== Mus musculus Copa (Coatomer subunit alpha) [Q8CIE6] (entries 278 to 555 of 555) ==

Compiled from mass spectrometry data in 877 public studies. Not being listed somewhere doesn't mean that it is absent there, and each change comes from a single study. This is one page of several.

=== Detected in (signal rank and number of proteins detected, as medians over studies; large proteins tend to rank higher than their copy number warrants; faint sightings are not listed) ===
Pfa1 embryonic fibroblasts | rank 590 of 1900 (1 study)
muscle | rank 820 of 3500 (2 studies, 550 to 1100)
ileum (Mus musculus with Schistosoma mansoni) | rank 460 of 1100 (1 study)
forearm bone | rank 1100 of 6400 (1 study)
astrocytes | rank 1200 of 6800 (2 studies, 330 to 2000)
mammary tumor cells | rank 760 of 2800 (2 studies, 520 to 1000)
hematopoietic progenitor cells | rank 1200 of 6600 (1 study)
pancreatic cancer cells | rank 1200 of 7100 (1 study)
left ventricle | rank 1000 of 4800 (5 studies, 710 to 1600)
Purkinje cells | rank 770 of 2600 (1 study)
pre-B cells | rank 820 of 3000 (2 studies, 470 to 1200)
olfactory bulb | rank 920 of 3600 (3 studies, 590 to 1800)
cerebral cortex | rank 1000 of 4500 (15 studies, middle half 610 to 1200)
CGR8 cells | rank 1200 of 6000 (1 study)
bone marrow-derived macrophages (Mus musculus with Mycobacterium avium) | rank 750 of 2100 (1 study)
fetal liver HSPCs | rank 990 of 3800 (1 study)
intestinal crypt (Paneth cell-enriched) | rank 510 of 1000 (1 study)
Hoxb8 progenitor cells | rank 1100 of 4800 (1 study)
hippocampal CA pyramidal cell layer | rank 1000 of 3800 (1 study)
cerebellum | rank 990 of 3600 (11 studies, middle half 900 to 1100)
Hoxb8-derived neutrophils | rank 1000 of 3900 (1 study)
heart | rank 1000 of 3700 (32 studies, middle half 620 to 1400)
superior mesenteric artery | rank 830 of 2400 (1 study)
sperm | rank 1100 of 4200 (3 studies, 220 to 1700)
skeletal muscle | rank 1000 of 3600 (13 studies, middle half 930 to 1500)
pelvis | rank 1300 of 6100 (1 study)
middle cerebral artery | rank 570 of 1100 (1 study)
spinal cord | rank 1000 of 3300 (5 studies, 980 to 1300)
soleus muscle | rank 1200 of 4800 (5 studies, 830 to 1600)
mixed forebrain culture | rank 1000 of 3300 (1 study)
corpus callosum | rank 1300 of 5100 (2 studies, 940 to 1600)
cornea (Mus musculus with Homo sapiens) | rank 510 of 830 (1 study)
dentate gyrus granule cell layer | rank 1100 of 3700 (1 study)
hypothalamus | rank 1300 of 5000 (8 studies, middle half 1200 to 1500)
activated T cells | rank 870 of 2300 (1 study)
femur | rank 1400 of 6200 (1 study)
medial prefrontal cortex | rank 900 of 2400 (1 study)
striatum | rank 1400 of 5400 (8 studies, middle half 1100 to 1700)
hippocampus | rank 1200 of 4300 (41 studies, middle half 760 to 1500)
cortical projection neurons | rank 720 of 1400 (1 study)
kidney (Mus musculus with Mouse kidney parvovirus) | rank 880 of 2100 (1 study)
reticulocytes | rank 860 of 2000 (1 study)
brainstem | rank 1400 of 5000 (2 studies, 870 to 1900)
intestinal smooth muscle | rank 600 of 960 (1 study)
circle of Willis | rank 1200 of 4000 (1 study)
suprachiasmatic nucleus | rank 770 of 1500 (1 study)
RIL-175 cells | rank 890 of 1900 (1 study)
tibialis anterior muscle | rank 1000 of 2500 (2 studies, 790 to 1200)
nucleus accumbens | rank 1500 of 5400 (1 study)
cerebrospinal fluid | rank 1100 of 2800 (1 study)
dentate gyrus | rank 1300 of 3800 (2 studies)
cortical GFP-negative cells | rank 1300 of 3900 (2 studies, 1000 to 1700)
saliva | rank 1100 of 2700 (1 study)
ventral tegmental area | rank 1200 of 3200 (1 study)
triceps brachii muscle | rank 970 of 2000 (1 study)
ascites | rank 850 of 1500 (2 studies, 690 to 1000)
blood plasma | rank 1100 of 2400 (1 study)
LSK hematopoietic stem and progenitor cells | rank 890 of 1500 (1 study)
Hepa 1-6 cells | rank 1800 of 6100 (2 studies, 1100 to 2500)
C2C12 myoblasts | rank 990 of 1700 (1 study)
frontal cortex | rank 1800 of 5400 (2 studies, 1800 to 1900)
gastrocnemius muscle | rank 1500 of 3400 (5 studies, 1100 to 1900)
quadriceps muscle | rank 1500 of 3100 (3 studies, 1100 to 1900)
cortex | rank 2100 of 5400 (2 studies, 1100 to 3100)
rectus femoris muscle | rank 1500 of 2700 (1 study)
urine | rank 1400 of 2000 (1 study)
heart infarct border zone | rank 1700 of 2900 (1 study)
peripheral nerve | rank 1800 of 2900 (1 study)

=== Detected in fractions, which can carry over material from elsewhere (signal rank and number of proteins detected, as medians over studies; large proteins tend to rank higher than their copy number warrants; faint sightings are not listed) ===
COPI vesicles | rank 10 of 560 (1 study)
primary myoblasts, cytoplasm | rank 49 of 3800 (1 study)
embryonic fibroblasts, membranes | rank 78 of 3700 (1 study)
macrophages, ribosomes | rank 75 of 1400 (1 study)
SCLC cells, extracellular vesicles | rank 100 of 2300 (1 study)
J774 macrophages, light membranes | rank 130 of 3100 (1 study)
pancreas, soluble fraction | rank 160 of 4000 (1 study)
dermal microvascular endothelial cells, extracellular vesicles | rank 160 of 3300 (1 study)
embryonic fibroblasts, cytoplasm | rank 140 of 2000 (1 study)
MC3T3-E1 cells, matrix vesicles | rank 130 of 1600 (1 study)
C2C12 cells, cytoplasm | rank 280 of 6900 (1 study)
spleen, integral membranes | rank 160 of 2200 (1 study)
MIN6 cells, extracellular vesicles | rank 110 of 1100 (1 study)
MH-S cells, extracellular vesicles | rank 240 of 4300 (1 study)
bone marrow neutrophils, neutrophil extracellular traps | rank 260 of 4600 (1 study)
liver, cytoplasm | rank 310 of 6600 (1 study)
pancreas, extracellular matrix-enriched fraction | rank 140 of 1200 (1 study)
RAW264.7 osteoclast-like cells, extracellular vesicles | rank 98 of 610 (1 study)
intestinal organoids, mitochondria | rank 210 of 2700 (1 study)
neocortex, 80S ribosomes | rank 200 of 2200 (1 study)
liver, post-nuclear supernatant | rank 260 of 3800 (1 study)
AML12 cells, extracellular vesicles | rank 67 of 240 (1 study)
TKE2 cells, extracellular vesicles | rank 150 of 1200 (1 study)
small intestine, extracellular vesicles | rank 140 of 900 (1 study)
astrocytes, culture medium | rank 280 of 3400 (1 study)
bone marrow neutrophils, neutrophil extracellular traps (Mus musculus with SFTS virus) | rank 320 of 4200 (1 study)
pancreatic cancer cells, culture medium | rank 270 of 2800 (1 study)
bone marrow, cytoplasm | rank 450 of 7300 (1 study)
small intestinal epithelial cells, cytosol | rank 380 of 4900 (1 study)
heart, membranes | rank 390 of 4900 (1 study)
urinary bladder, integral membranes | rank 240 of 1800 (1 study)
heart left ventricle, soluble fraction | rank 370 of 3800 (1 study)
liver, extracellular matrix | rank 320 of 2800 (1 study)
B16-F10 cells, protein aggregates | rank 220 of 1400 (1 study)
brain, nucleus | rank 340 of 3100 (1 study)
embryonic stem cells, nuclear extract | rank 320 of 2700 (1 study)
MC3T3-E1 osteoblasts, extracellular vesicles | rank 160 of 650 (1 study)
gastrocnemius muscle, soluble fraction | rank 410 of 4300 (1 study)
brown adipose tissue, mitochondria | rank 420 of 4300 (1 study)
liver, extracellular vesicles | rank 240 of 1400 (1 study)
embryonic stem cells, cytosol | rank 390 of 3300 (1 study)
testis, 80S ribosomes | rank 260 of 1400 (1 study)
cortical neurons, membranes | rank 300 of 1900 (1 study)
bone marrow, membranes | rank 640 of 8500 (1 study)
retina, membranes | rank 450 of 4200 (1 study)
hepatic stellate cells, cytosol | rank 400 of 3100 (1 study)
embryonic stem cells, ribosome pellet | rank 190 of 730 (1 study)
embryonic stem cells, ribosome-associated proteins | rank 200 of 730 (1 study)
bone marrow-derived dendritic cells, phagosomes | rank 350 of 2300 (1 study)
gonadal white adipocytes, culture medium | rank 610 of 6900 (1 study)
mesothelial cells, cytosol | rank 480 of 4200 (1 study)
T-cell blasts, exosomes | rank 410 of 3100 (1 study)
retina photoreceptor segments, photoreceptor segments | rank 410 of 3000 (1 study)
retina outer nuclear layer, outer nuclear layer | rank 420 of 3200 (1 study)
epiblast stem cells, chromatin | rank 480 of 4000 (1 study)
neocortex, polysomes | rank 330 of 2000 (1 study)
tail tendon, soluble fraction | rank 400 of 2600 (1 study)
placenta, extracellular vesicles | rank 280 of 1200 (1 study)
cerebral cortex, synaptoneurosomes | rank 770 of 8600 (1 study)
intestine, integral membranes | rank 370 of 1900 (1 study)
T-cell blasts, T-cell immunological synaptosomes | rank 510 of 3300 (1 study)
hepatocytes, culture medium | rank 330 of 1400 (1 study)
GT1-7 cells, mitochondria | rank 530 of 3400 (1 study)
tail tendon, high salt/SDS extract | rank 320 of 1100 (1 study)
mesothelial cells, membranes | rank 730 of 6000 (1 study)
brain endothelial cells, extracellular vesicles | rank 670 of 4900 (1 study)
leptotene/zygotene spermatocytes, chromatin | rank 400 of 1700 (1 study)
reprogrammed hepatocytes, culture medium | rank 400 of 1700 (1 study)
splenic dendritic cells, plasma membrane | rank 370 of 1400 (1 study)
iKras PDAC cells, OOPS organic phase | rank 510 of 2600 (1 study)
early differentiated embryonic stem cells, chromatin | rank 650 of 4200 (1 study)
embryonic fibroblasts, culture medium | rank 480 of 2300 (2 studies, 210 to 760)
embryonic stem cells, mitotic chromosomes | rank 600 of 3100 (1 study)
small intestinal epithelial cells, membranes | rank 860 of 6400 (1 study)
brain, pericentric heterochromatin | rank 580 of 2800 (1 study)
brain endothelial cells, culture medium | rank 490 of 2000 (1 study)
8661 pancreatic cancer cells, culture medium | rank 580 of 2600 (1 study)
cancer-associated fibroblasts, culture medium | rank 660 of 3400 (1 study)
lung, extracellular vesicles | rank 590 of 2600 (1 study)
cortical cultures, culture medium (Mus musculus with Human alphaherpesvirus 1) | rank 590 of 2600 (1 study)
9091 pancreatic cancer cells, culture medium | rank 610 of 2700 (1 study)
lung, integral membranes | rank 540 of 2200 (1 study)
cerebral cortex, cytosol | rank 1100 of 8200 (1 study)
GT1-7 cells, light organelle pellet | rank 700 of 3500 (1 study)
hippocampus, cytosol | rank 1000 of 7800 (1 study)
liver, nuclear extract | rank 970 of 6500 (1 study)
lung, nuclear extract | rank 1000 of 7400 (1 study)
RAW264.7 cells, phagosomes | rank 650 of 2800 (1 study)
cortical neuron soma, soma | rank 940 of 5800 (1 study)
stem cells, chromatin | rank 820 of 4300 (1 study)
cortical cultures, culture medium | rank 630 of 2500 (1 study)
induced regulatory T cells, cell surface | rank 620 of 2400 (1 study)
brain microvessels, microvascular fragments | rank 1200 of 9100 (1 study)
frontal cortex, synaptosomes | rank 720 of 3000 (1 study)
liver, membranes | rank 780 of 3500 (1 study)
embryonic stem cells, nucleus | rank 1000 of 5400 (2 studies, 460 to 1600)
kidney, extracted fraction | rank 680 of 2300 (1 study)
E0771 LM2 cells, plasma membrane | rank 820 of 3300 (1 study)
pluripotent stem cells, chromatin | rank 1100 of 5600 (1 study)
liver, nucleus | rank 760 of 2800 (1 study)
hepatic stellate cells, membranes | rank 950 of 3900 (1 study)
brain, membranes | rank 990 of 3900 (1 study)
embryonic stem cells, chromatin | rank 990 of 3900 (2 studies, 890 to 1100)
brown adipocytes, mitochondria | rank 920 of 3200 (1 study)
C2C12 cells, nucleus | rank 1400 of 5800 (1 study)
spinal cord, insoluble fraction | rank 1100 of 3800 (1 study)
kidney, nuclear extract | rank 1500 of 7200 (1 study)
cerebral cortex, synaptosomes | rank 1500 of 6400 (2 studies, 900 to 2100)
hippocampus, synaptosomes | rank 1600 of 6400 (2 studies, 1100 to 2100)
striatum, synaptosomes | rank 2300 of 7800 (1 study)

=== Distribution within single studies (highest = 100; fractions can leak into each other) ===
right atrium 100, left atrium 97, right ventricle 55, left ventricle 40
liver 100, kidney 76, brain 43
intestinal villus 100, intestinal crypt (Paneth cell-enriched) 56, intestinal smooth muscle 49
thymus 100, spleen 79, lung 43, kidney 23
tendon 100, muscle-tendon junction 61, skeletal muscle 32
cultured microglia 100, BV-2 cells 74, microglia 40
liver 100, kidney 76, brain 38
stomach 100, large intestine 97, bone marrow 75, spleen 73, down to heart 19
paw skin 100, dorsal root ganglion 78, sciatic nerve 38, dorsal spinal cord 29
fractions of neural stem cells: cytosol 100, whole 62, nucleus 33
fractions of 4T1 cells: large extracellular vesicles 100, 2800 g pellet 84, small extracellular vesicles 77, blebbisomes 66, down to motile vesicles 14

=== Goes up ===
trametinib plus nintedanib (3 days) vs untreated [secreted proteins in concentrated culture supernatant of mouse 9091 pancreatic cancer cells]: 2× (n=3)
trametinib plus nintedanib (7 days) vs untreated [secreted proteins in concentrated culture supernatant of mouse 9091 pancreatic cancer cells]: 1.7× (n=3)
high-fat diet vs regular chow diet, 6 months [aorta of Ldlr-deficient mice]: 1.8× (n=4)
Cstb knockout vs wild type [cerebellar synaptosomes of postnatal day 14 mice]: 1.6× (n=5)
DSS colitis day 80 vs healthy [decellularized extracellular matrix of colon from mice]: 1.6× (n=5)
Bud23 knockout (Mck-Cre) vs Cre-negative littermate control [hearts of 26-day-old Bud23 fl/fl mice]: 1.6× (n=3)
differentiated enterocyte-like state (Wnt inhibition with IWP-2) vs crypt-like state (Wnt stimulation with CHIR99021) [mini-gut organoids grown from mouse Lgr5+ intestinal stem cells in Matrigel]: 1.5× (n=3)
differentiated (Wnt inhibition, IWP-2) vs crypt-like (Wnt stimulation, CHIR99021) [mini-gut organoids grown in Matrigel from mouse Lgr5+ intestinal stem cells]: 1.5× (n=3)
Pkd1nl/nl vs wild type [extracted fraction of kidneys from mice]: 2.9× (n=4)
ethanol vs untreated, in Bbs4 knockout cells [mouse kidney medullary (KM) cells]: 1.6× (n=3)
postnatal day 5 vs day 2 [oocytes isolated from mouse ovaries]: 1.5× (n=6)
Pkp2 conditional knockout vs control [right ventricle of mice]: 1.5× (n=5)

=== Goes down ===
blastocyst vs full-grown oocyte [blastocysts from C57BL/6J female x PWK/PhJ male mice, cultured in vitro from 8-cell embryos vs full-grown oocytes of C57BL/6J female mice]: 1.8× (n=2)
M1 polarisation vs M0, wild-type macrophages [conditioned medium (secretome) of cultured wild-type mouse bone marrow-derived macrophages]: 3.1× (n=4)
4 weeks vs 1 week of age [brain of C57BL/6J mice]: 1.7× (n=9)
wild-type C. rodentium-attached cells (6 dpi) vs uninfected [EpCAM+ colonic epithelial cells sorted from distal colon of C57BL/6 mice]: 1.4× (n=3)
CYLD-deficient vs wild-type, day 4 of reprogramming [mouse embryonic fibroblasts and early iPSC colonies during reprogramming with Yamanaka factors]: 1.5× (n=3)
Dmxl1 and Dmxl2 double knockout vs control sgRNA [conditioned Opti-MEM medium (secretome) of doxycycline-induced Cas9 mouse embryonic fibroblasts]: 2.2× (n=5)
MYC-driven hepatocellular carcinoma (MYC on) vs normal liver (MYC off) [liver of LAP-tTA/tetO-MYC mice]: 1.8× (n=9)
14-week-old vs 4-week-old females [sciatic nerve of C57BL/6J mice]: 1.7× (n=3)
exercise training vs sedentary [triceps muscle of mice]: 4.8× (n=5)

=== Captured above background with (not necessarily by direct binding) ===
TurboID-expressing cells vs untransduced cells, both with biotin and PBS [streptavidin pull-downs of biotinylated proteins from BV-2 mouse microglia expressing TurboID alone vs streptavidin pull-downs of biotinylated proteins from untransduced BV-2 mouse microglia]: 14× (n=3)
GFP-Eps8 pull-down vs GFP alone, both untreated [anti-GFP pull-downs from mouse CAD cells]: quantified only in Eps8 untreated (n=5)
CD6-Strep-tag pull-down vs untagged wild-type control, both unstimulated [Strep-Tactin pull-downs from long-term expanded primary CD4+ T cells of C57BL/6 mice]: 3.3× (n=5)
CD6-Strep-tag pull-down vs untagged wild-type control, both treated 300 s with pervanadate [Strep-Tactin pull-downs from long-term expanded primary CD4+ T cells of C57BL/6 mice]: 2.5× (n=9)
CD5-OST pull-down vs wild-type control pull-down, not stimulated [Strep-Tactin pull-downs from short-term expanded primary CD4+ T cells of mice]: 6.3× (n=3)
CD5-OST pull-down vs wild-type control pull-down, anti-CD3 and anti-CD4 stimulation for 30 s [Strep-Tactin pull-downs from short-term expanded primary CD4+ T cells of mice]: 5.6× (n=3)
CD5-OST pull-down vs wild-type control pull-down, anti-CD3 and anti-CD4 stimulation for 120 s [Strep-Tactin pull-downs from short-term expanded primary CD4+ T cells of mice]: 8.7× (n=3)
CD5-OST pull-down vs wild-type control pull-down, anti-CD3 and anti-CD4 stimulation for 300 s [Strep-Tactin pull-downs from short-term expanded primary CD4+ T cells of mice]: 5.8× (n=3)
CD2-OST pull-down vs untagged wild-type control, non-stimulated [Strep-Tactin pull-downs from primary CD4+ T cells of mice]: quantified only in CD2-OST unstimulated (n=3)
CD3ζ-OST pull-down vs untagged control, unstimulated [Strep-Tactin pull-downs from short-term expanded OT-I CD8+ T cells of mice]: 17× (n=3)
CD3ζ-OST pull-down vs untagged control, both stimulated with N4 for 30 s [Strep-Tactin pull-downs from short-term expanded OT-I CD8+ T cells of mice]: 11× (n=3)
CD3ζ-OST pull-down vs untagged control, both stimulated with N4 for 300 s [Strep-Tactin pull-downs from short-term expanded OT-I CD8+ T cells of mice]: 19× (n=3)
wild-type bait pull-down vs control pull-down [affinity pull-downs from cultured mouse cells]: 2.7× (n=3)
ATG7(2) pull-down vs empty vector pull-down [anti-FLAG pull-downs from Atg7 knockout mouse embryonic fibroblasts]: 2.1× (n=3)
DBT antibody IP vs IgG IP, wild-type mice [anti-DBT immunoprecipitates from heart lysates of mice]: quantified only in DBT IP WT (n=3)
RACK2 pull-down vs beads without RACK2 [pull-downs with avidin beads from mouse liver lysate]: 7.3× (n=2)
RACK2 pull-down vs beads without RACK2, both with 10 uM KIKIC peptide [pull-downs with avidin beads from mouse liver lysate]: 3.9× (n=2)
HA-mGBP2 pull-down vs empty vector pull-down, both infected with Toxoplasma gondii ME49 for 2 h [anti-HA pull-downs from IFN-γ-stimulated mGBP2-knockout mouse embryonic fibroblasts]: 2.2× (n=5)
gamma1-COP-ultraID pull-down vs Ago2-ultraID pull-down, mock-treated [streptavidin pull-downs from mouse P19 cells expressing gamma1-COP-ultraID vs streptavidin pull-downs from mouse P19 cells expressing ultraID-Ago2]: quantified only in gamma1-COP mock (n=3)
gamma2-COP-ultraID pull-down vs Ago2-ultraID pull-down, mock-treated [streptavidin pull-downs from mouse P19 cells expressing gamma2-COP-ultraID vs streptavidin pull-downs from mouse P19 cells expressing ultraID-Ago2]: quantified only in gamma2-COP mock (n=3)
R3 peptide pull-down vs A3 control peptide pull-down [pull-downs with biotinylated peptides from sciatic nerve axoplasm of mice]: 22× (n=3)
R4 peptide pull-down vs N4 control peptide pull-down [pull-downs with biotinylated peptides from sciatic nerve axoplasm of mice]: quantified only in R4 peptide (n=3)

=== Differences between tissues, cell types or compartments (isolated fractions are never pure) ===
MoVes vs small EVs [extracellular vesicles from mouse 4T1 breast cancer cells]: 4.7× lower (n=3)
MoVes vs large EVs [extracellular vesicles from mouse 4T1 breast cancer cells]: 7.9× lower (n=3)
isolated brain endothelial cells vs full brain tissue [Mus musculus]: 1.8× higher (n=4)
secretory progenitors and deep crypt secretory cells vs stem cells [Mus musculus]: 2.5× higher (n=3)
tuft cells vs secretory progenitors and deep crypt secretory cells [Mus musculus]: 1.7× lower (n=3)
dorsal spinal cord vs dorsal root ganglia [Mus musculus]: 2.7× lower (n=6)
crypt region (Paneth cell-enriched) vs villi [laser-capture microdissected regions of mouse small intestine]: 1.8× lower (n=3)
kidney vs brain [Mus musculus]: 1.7× higher (n=2)
kidney vs brain [Mus musculus]: 2× higher (n=2)
kidney vs liver, ZT4 [Mus musculus nuclear extract]: 1.6× lower (n=3)
kidney vs liver, ZT7 [Mus musculus nuclear extract]: 1.8× lower (n=3)
left atrium vs left ventricle [heart tissue of mice]: 2.5× higher (n=3)
liver vs brain [Mus musculus]: 2.3× higher (n=2)
liver vs brain [Mus musculus]: 2.6× higher (n=2)
lung vs kidney [Mus musculus]: 1.6× higher (n=3)
lung vs liver [Mus musculus membranes]: 4.5× higher (n=3)
lung vs liver, ZT7 [Mus musculus nuclear extract]: 1.8× lower (n=3)
nucleus vs whole cell input [mouse neural stem cells]: 1.9× lower (n=4)
nucleus vs cytosol [mouse neural stem cells]: 3× lower (n=4)
right atrium vs right ventricle [heart tissue of mice]: 1.8× higher (n=3)
epithelial cell-enriched fraction vs whole jejunum tissue [Mus musculus]: 1.5× lower (n=9)
tendon vs central muscle [soleus muscle of mice, dissected into parts]: 2.9× higher (n=4)

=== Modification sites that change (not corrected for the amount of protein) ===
S1193 phosphorylation (Q8CIE6): HBSS starvation (1 h) vs fed DMEM, in ULK1-re-expressing cells [ULK1/ULK2 double knockout mouse embryonic fibroblasts]: 2× higher (n=5)
S173 phosphorylation (Q8CIE6): dexamethasone vs untreated, both insulin-stimulated [mouse 3T3-L1 adipocytes differentiated in culture]: 1.6× lower (n=4)
S173 phosphorylation (Q8CIE6): dexamethasone vs untreated, both unstimulated [mouse 3T3-L1 adipocytes differentiated in culture]: 1.8× lower (n=4)
S173 phosphorylation (P53621): 4OHT induction of cRAF-ErT2 (2 h) vs non-induced, both with DMSO [Erk1-knockout, Erk2-null mouse embryonic stem cells expressing analogue-sensitive Erk2 Q103A and inducible cRAF-ErT2]: 1.3× higher (n=3)
S173 phosphorylation (P53621): 1-NM-PP1 vs DMSO pretreatment, both with 4OHT induction [Erk1-knockout, Erk2-null mouse embryonic stem cells expressing analogue-sensitive Erk2 Q103A and inducible cRAF-ErT2]: 1.3× lower (n=3)
S173 phosphorylation (Q8CIE6): pilocarpine-induced status epilepticus vs mock treatment, both 4 h after, diazepam given to both [hippocampus of adult male C57BL/6N mice]: 1.8× higher (n=4)
S173 phosphorylation (Q8CIE6): pilocarpine-induced status epilepticus vs mock treatment, both 24 h after, diazepam given to both [hippocampus of adult male C57BL/6N mice]: 1.4× higher (n=4)
S173 phosphorylation (Q8CIE6): p38a deletion (4-hydroxytamoxifen) vs ethanol vehicle [mouse mammary tumour cells with a conditional p38a (Mapk14) allele, SILAC-labelled cultures, phosphopeptide-enriched]: 2× higher (n=7)
S179 phosphorylation (P53621): 4OHT induction of cRAF-ErT2 (2 h) vs non-induced, both with DMSO [Erk1-knockout, Erk2-null mouse embryonic stem cells expressing analogue-sensitive Erk2 Q103A and inducible cRAF-ErT2]: 1.4× higher (n=3)
S179 phosphorylation (P53621): 1-NM-PP1 vs DMSO pretreatment, both with 4OHT induction [Erk1-knockout, Erk2-null mouse embryonic stem cells expressing analogue-sensitive Erk2 Q103A and inducible cRAF-ErT2]: 1.3× lower (n=3)
S402 phosphorylation (Q8CIE6): dexamethasone vs untreated, both insulin-stimulated [mouse 3T3-L1 adipocytes differentiated in culture]: 2.1× lower (n=4)
S402 phosphorylation (Q8CIE6): antimycin A vs untreated, both insulin-stimulated [mouse 3T3-L1 adipocytes differentiated in culture]: 1.9× higher (n=4)
S402 phosphorylation (Q8CIE6): dexamethasone vs untreated, both unstimulated [mouse 3T3-L1 adipocytes differentiated in culture]: 2.4× lower (n=4)
S402 phosphorylation (Q8CIE6): EPO vs untreated, wild-type JAK2 [mouse Ba/F3 pro-B cells expressing JAK2]: quantified only in WT EPO (n=4)
S402 phosphorylation (Q8CIE6): Ybx1 shRNA knockdown vs non-targeting shRNA [mouse Ba/F3 pro-B cells expressing JAK2 V617F]: quantified only in Ybx1 knockdown (n=4)
S402 phosphorylation (UID19133): 1 Gy X-rays vs unirradiated, 5 min after irradiation [mouse IB10 embryonic stem cells]: 2.4× higher (n=6)
S402 phosphorylation (Q8CIE6): 450 mOsm/l medium vs 350 mOsm/l control, both at 37 °C [quiescent primary lung fibroblasts from mice, grown to confluence in culture]: 2.7× lower (n=2)
S402 phosphorylation (Q8CIE6): 32 °C vs 37 °C, both in 350 mOsm/l medium [quiescent primary lung fibroblasts from mice, grown to confluence in culture]: 2.1× lower (n=2)
S814 phosphorylation (Q8CIE6): HBSS starvation (1 h) vs fed DMEM, in ULK1-re-expressing cells [ULK1/ULK2 double knockout mouse embryonic fibroblasts]: 1.7× higher (n=5)
S814 phosphorylation (Q8CIE6): human ULK1 re-expression vs vector control, both starved in HBSS [ULK1/ULK2 double knockout mouse embryonic fibroblasts]: 5× higher (n=5)
S824 phosphorylation (Q8CIE6): HBSS starvation (1 h) vs fed DMEM, in ULK1-re-expressing cells [ULK1/ULK2 double knockout mouse embryonic fibroblasts]: 1.7× higher (n=5)
S824 phosphorylation (Q8CIE6): human ULK1 re-expression vs vector control, both starved in HBSS [ULK1/ULK2 double knockout mouse embryonic fibroblasts]: 6.6× higher (n=5)
Y394 phosphotyrosine (Q8CIE6): Fgfr2 lacking exon 18 vs full-length Fgfr2 [mouse NMuMG mammary epithelial cells stably expressing the indicated construct]: 2× lower (n=3)
Y579 phosphotyrosine (Q8CIE6): Fgfr2 lacking exon 18 vs full-length Fgfr2 [mouse NMuMG mammary epithelial cells stably expressing the indicated construct]: 1.7× lower (n=3)